rpl-3 Large ribosomal subunit protein uL3 in Caenorhabditis elegans [P50880]

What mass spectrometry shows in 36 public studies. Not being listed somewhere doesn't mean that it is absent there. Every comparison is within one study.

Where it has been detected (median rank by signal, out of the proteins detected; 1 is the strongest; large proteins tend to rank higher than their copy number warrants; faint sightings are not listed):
- whole animal	no. 18 of 4700 (4 studies, 14 to 100)
- gonad	no. 15 of 2500 (1 study)
- intestine	no. 21 of 2100 (1 study)
- larva	no. 31 of 3300 (1 study)
- whole body	no. 45 of 4700 (11 studies, middle half 29 to 77)
- germline	no. 23 of 720 (1 study)
- whole worm	no. 34 of 1400 (1 study)
- embryo	no. 40 of 1900 (1 study)
- young adult	no. 52 of 3000 (4 studies, 8 to 74)
- whole organism	no. 64 of 4100 (6 studies, 10 to 100)
- L4 larva	no. 82 of 3800 (2 studies, 63 to 100)
- gravid adult	no. 82 of 3400 (1 study)
- adult worm	no. 65 of 2100 (1 study)
- whole body (Caenorhabditis elegans with Salmonella enterica)	no. 28 of 320 (1 study)
- dauer larva	no. 190 of 3100 (1 study)

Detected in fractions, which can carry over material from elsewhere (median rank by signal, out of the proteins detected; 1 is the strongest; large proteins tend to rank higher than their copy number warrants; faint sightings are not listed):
- whole animal, polysomes	no. 10 of 2900 (1 study)
- whole animal, insoluble fraction	no. 15 of 3900 (1 study)
- L4 larva, mitochondria	no. 44 of 5900 (1 study)
- whole-animal lysate, insoluble fraction	no. 38 of 2700 (1 study)
- whole-animal lysate, soluble fraction	no. 58 of 4000 (1 study)
- larva, soluble fraction	no. 53 of 790 (1 study)

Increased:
- L3 larvae (exiting dauer) vs dauer larvae [whole daf-2(e1370) mutant Caenorhabditis elegans larvae]: 4.2-fold (n=3)
- added Hsp16.2 vs no added chaperone [insoluble fraction of lysate from non-synchronized hsp-17 deletion Caenorhabditis elegans heated at 37 °C]: 3.6-fold (n=4)

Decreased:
- adult day 10 vs adult day 1 [single whole adult Caenorhabditis elegans worms]: 3.8-fold (n=10)
- adult day 5 vs adult day 1 [single whole adult Caenorhabditis elegans worms]: 3.1-fold (n=11)
- added Sip1 vs no added chaperone [insoluble fraction of lysate from non-synchronized hsp-17 deletion Caenorhabditis elegans heated at 37 °C]: 1.5-fold (n=4)
- day 5 vs day 1 of adulthood, wild type [whole adult C. elegans worms]: 2-fold (n=4)
- day 15 vs day 1 of adulthood, wild type [whole adult C. elegans worms]: 3.2-fold (n=4)
- tif-1A RNAi vs control RNAi at adult day 12 [whole adult Caenorhabditis elegans worms fed E. coli HT115]: 1.7-fold (n=5)
- adult day 12 vs adult day 2, both control RNAi [whole adult Caenorhabditis elegans worms fed E. coli HT115]: 1.9-fold (n=5)